Dmel\CG10194 (GH04973p), Drosophila melanogaster

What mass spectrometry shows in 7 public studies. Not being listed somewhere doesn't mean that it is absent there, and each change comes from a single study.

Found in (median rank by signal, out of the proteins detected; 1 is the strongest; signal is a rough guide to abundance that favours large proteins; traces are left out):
  head  #2400 of 5300 (3 studies, 1600 to 2600)
  prepupa  #3500 of 6900 (1 study)
  larva  #3200 of 5000 (1 study)

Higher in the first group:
  fat body of third instar Drosophila melanogaster larvae | POLγ exonuclease-deficient mtDNA mutator vs tamas wild-type control | 1.8x (n=4)
  dissected guts of adult male Drosophila melanogaster | P. entomophila infection (6 h) vs uninfected | 1.5x (n=5)
  dissected guts of adult female Drosophila melanogaster | P. entomophila infection (16 h) vs uninfected | 1.6x (n=5)

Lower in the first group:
  indirect flight muscles of adult Drosophila melanogaster | salm knockdown vs wild type | 1.9x (n=2)

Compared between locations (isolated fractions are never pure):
  Drosophila melanogaster | jump muscle vs flight muscle | 2.4x lower (n=2)